HNRNPA1 – Uncharacterized protein in Canis lupus

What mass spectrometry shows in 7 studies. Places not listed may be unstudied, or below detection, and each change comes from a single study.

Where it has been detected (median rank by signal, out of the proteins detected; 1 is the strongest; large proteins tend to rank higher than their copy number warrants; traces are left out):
endothelial colony-forming cells; #64 of 7200 (1 study)
SI-6 cells (Canis lupus familiaris with Influenza A virus); #220 of 1300 (1 study)
MDCK cells (Canis lupus familiaris with Influenza A virus); #290 of 1300 (1 study)
mammary tumor; #430 of 2000 (1 study)

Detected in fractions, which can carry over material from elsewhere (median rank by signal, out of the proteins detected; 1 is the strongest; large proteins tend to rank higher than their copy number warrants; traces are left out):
jejunum, mucus; #210 of 3500 (1 study)
ileum, mucus; #240 of 3100 (1 study)
MDCK cells, extracellular vesicles; #120 of 780 (1 study)
duodenum, mucus; #270 of 3300 (1 study)
adipose-derived mesenchymal stem cells, culture medium; #180 of 770 (1 study)
proximal colon, mucus; #380 of 3200 (1 study)
cecum, mucus; #390 of 2700 (1 study)
distal colon, mucus; #520 of 3600 (1 study)
dog uterine stromal cells, extracellular vesicles; #620 of 2200 (1 study)